**Plasma lipid composition of a non-diabetic db/m control mouse**

Blood plasma was collected from a db/m mouse, the lean heterozygous control for the leptin-receptor-deficient db/db model of type 2 diabetes. Its lipids were profiled by reversed-phase liquid chromatography–mass spectrometry in positive ion mode. This serves as a reference for comparing circulating lipids with those in complication-prone tissues.

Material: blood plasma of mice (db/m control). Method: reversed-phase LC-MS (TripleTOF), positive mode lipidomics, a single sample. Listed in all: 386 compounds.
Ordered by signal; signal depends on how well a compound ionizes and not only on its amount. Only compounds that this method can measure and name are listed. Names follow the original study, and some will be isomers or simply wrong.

Rank,Compound
1,PC 36:2
2,LPC 16:0
3,LPC 18:0
4,PC 36:4
5,LPC 18:2
6,PC 38:4
7,PC 38:5
8,CE 22:6
9,PC 38:3
10,LPC 20:3
11,LPC 18:1
12,CE 20:4
13,LPC 22:6
14,SM 34:1
15,CE 18:2
16,TG 56:7
17,CE 20:5
18,LPC P-18:0
19,LPC 20:4
20,SM 42:2
21,TG 56:8
22,SM 42:1
23,TG 52:3
24,PC 32:0
25,PC 35:2
26,PC 40:7
27,TG 60:12
28,TG 60:13
29,SM 40:1
30,TG 52:2
31,TG 54:6
32,TG 52:4
33,TG 54:7
34,SM 40:2
35,PC 38:7
36,PC 37:2
37,LPC 20:5
38,LPE 22:6
39,CE 20:3
40,SM 34:2
41,LPC 20:0
42,TG 50:2
43,TG 58:9
44,TG 62:13
45,TG 58:11
46,TG 58:8
47,TG 56:6
48,SM 41:1
49,TG 60:11
50,TG 58:10
51,TG 54:5
52,TG 58:12
53,PC 37:4
54,TG 54:4
55,TG 62:14
56,TG 50:3
57,LPE 18:1
58,CE 22:5
59,LPC 22:5
60,TG 56:9
61,PC 40:4
62,LPC 19:0
63,TG 54:3
64,PC 36:0
65,LPE 20:4
66,LPC 16:1
67,TG 50:1
68,SM 41:2
69,SM 33:1
70,LPE 18:2
71,PE P-38:6
72,PE 38:4
73,PE 36:3
74,PC 38:6
75,PC 39:4
76,PC 42:6
77,TG 52:1
78,TG 52:5
79,PE 38:6 or PC 35:6
80,LPE 18:0
81,SM 36:1
82,PC 36:5
83,PC 32:2
84,PC 41:6
85,SM 38:1
86,CE 18:1
87,TG 58:7
88,TG 54:2
89,PE P-40:6
90,PC 36:3
91,LPC 20:1
92,PE 38:5
93,LPE 16:0
94,TG 54:8
95,LPC 20:2
96,PC 33:2
97,PE P-38:5
98,TG 60:10
99,PE P-40:5
100,SM 34:0
101,TG 52:6
102,TG 56:5
103,PC 42:7
104,TG 56:10
105,SM 39:1
106,PC 38:1
107,PC 34:3
108,PC 36:6
109,PE 36:2
110,PC 34:2
111,TG 48:2
112,TG 48:1
113,PC 37:6
114,PE 34:2
115,PE 36:4
116,PC 40:3
117,SM 36:2
118,TG 50:4
119,PS 36:1
120,LPC 24:0
121,PC 42:10
122,PE 40:6
123,PC 32:1
124,SM 32:1
125,MG 18:2
126,LPE 20:5
127,PC 35:4
128,PE P-34:1
129,SM 40:0
130,PE P-40:4
131,PC 37:1
132,TG 60:9
133,PE P-38:3
134,LPC P-20:0
135,PC 44:12
136,LPC 18:3
137,TG 55:7
138,PE 40:4
139,LPC 15:0
140,PE 40:7
141,MG 18:1
142,LPC 17:1
143,PC 40:6
144,TG 56:11
145,LPC 22:0
146,PE P-42:5
147,PC 42:9
148,PE P-36:2
149,TG 55:6
150,TG 56:3
151,LPE 22:5
152,TG 51:2
153,PC 42:8
154,PE P-38:4
155,TG 58:6
156,TG 62:15
157,PC P-36:4
158,TG 56:4
159,DG 36:2
160,SM 38:2
161,TG 50:0
162,CE 22:4
163,PC 42:5
164,PC 42:11
165,SM 42:4
166,PE 39:6
167,TG 52:7
168,PE P-36:1
169,TG 54:1
170,PE P-36:4
171,DG 38:6
172,LPC 14:0
173,TG 53:4
174,SM 41:0
175,TG 60:8
176,PC 34:4
177,DG 40:7
178,TG 60:14
179,PE 36:5
180,TG 57:7
181,TG 51:3
182,PS 38:1
183,TG 53:2
184,TG 53:3
185,PE P-42:4
186,PE 40:5 or PC 37:5
187,PE 42:7
188,SM 39:2
189,TG 49:2
190,PC 42:1
191,PC 42:2
192,PE P-38:1
193,DG 34:2
194,SM 43:1
195,CE 16:1
196,TG 55:8
197,TG 57:6
198,LPC 22:1
199,PE P-34:2
200,TG 48:0
201,TG 57:9
202,LPC 24:1
203,PC 40:9
204,TG 54:9
205,DG 36:1
206,PE 19:1
207,PC 31:1 or PE 34:1
208,TG 53:6
209,TG 56:2
210,PC 34:5
211,DG 36:4
212,CE 16:0
213,TG 46:0
214,PC 35:0
215,TG 50:5
216,PC 40:8
217,SM 37:1
218,PC 42:4
219,DG 40:8
220,TG 54:0
221,PC 31:0
222,DG 34:0
223,SM 43:2
224,TG 52:0
225,TG 48:3
226,PE 34:4
227,PC 40:1
228,PC P-42:2
229,TG 46:1
230,DG 36:3
231,DG 38:7
232,PE P-36:5
233,PC 38:0
234,PE 36:1
235,PC 19:0
236,DG 36:0
237,PS 38:4
238,TG 53:5
239,SM 38:0
240,LPC 23:0
241,TG 55:4
242,TG 51:1
243,PC 35:5
244,PC 38:8
245,PS 36:2
246,TG 58:3
247,TG 55:2
248,DG 22:0
249,TG 53:7
250,TG 46:2
251,SM 35:1
252,TG 40:0
253,TG 44:1
254,DG 38:5
255,PC 17:0
256,TG 55:5
257,SM 32:2
258,TG 51:4
259,DG 32:0
260,PC 44:5
261,PC 33:3
262,LPC 21:0
263,PC 38:9
264,CE 18:0
265,PC 44:4
266,PE 42:8
267,LPE 16:1
268,PE 38:2
269,PE P-40:1
270,MG 18:0
271,TG 55:3
272,PE 21:4
273,LPE 20:1
274,SM 37:2
275,LPE 20:0
276,TG 42:0
277,SM 39:0
278,PE 40:8
279,TG 49:3
280,MG 20:2
281,PE 38:7
282,PS 40:1
283,DG 32:1
284,DG 40:6
285,PE 21:3
286,DG 35:1
287,TG 49:4
288,TG 58:2
289,PE 37:4
290,TG 53:0
291,DG 38:3
292,DG 38:1
293,TG 56:1
294,DG 38:2
295,DG 42:10
296,PC P-44:4
297,PE P-34:0
298,PC 37:0
299,TG 58:4
300,PC 44:6
301,DG 42:1
302,PC 41:1
303,TG 53:1
304,PC 36:1
305,SM 35:2
306,DG 36:5
307,TG 49:1
308,TG 58:5
309,DG 44:12
310,LPE 17:1
311,PE 34:3
312,TG 51:5
313,PE 44:12
314,DG 38:4
315,TG 57:2
316,MG 16:0
317,DG 40:4
318,TG 51:6
319,PE P-32:1
320,PC 28:0
321,TG 46:3
322,DG 42:3
323,SM 43:0
324,LPC 25:0
325,TG 60:4
326,TG 42:1
327,DG 37:1
328,TG 60:3
329,DG 42:9
330,TG 40:1
331,PS 38:6
332,DG 42:6
333,SM 44:1
334,LPC 26:0
335,SM 33:2
336,PS 40:4
337,PS 36:3
338,TG 44:2
339,SM 44:2
340,LPC 26:1
341,DG 35:2
342,PS 44:10
343,SM 31:1
344,DG 34:3
345,PS 38:5
346,DG 30:0
347,PC 30:1
348,PE 40:2
349,PE 37:6
350,SM 32:0
351,PC 43:1
352,PE 32:0
353,PS 42:7
354,PE 32:1
355,DG 42:2
356,PE 38:1
357,TG 58:1
358,DG 35:3
359,DG 40:1
360,PE P-32:0
361,PC 32:3
362,TG 49:0
363,PC 39:6
364,PS 36:4
365,DG 32:2
366,PE P-33:1
367,PE 42:3
368,CE 18:3
369,TG 59:3
370,LPE 22:0
371,PS 44:11
372,PS 35:1
373,PS 44:12
374,PC 50:5
375,LPE 24:0
376,PC 28:3
377,LPE 24:1
378,PE 19:2
379,DG 44:2
380,PC 46:1
381,PC 24:6
382,SM 44:0
383,LPE 22:1
384,PE 32:2
385,PE 42:2
386,PS 34:2

Phosphatidylcholines and lysophosphatidylcholines dominate, as expected for lipoprotein-rich plasma. Cholesteryl esters of polyunsaturated fatty acids (CE 22:6, CE 20:4, CE 18:2) also rank high. The profile comes from a single animal.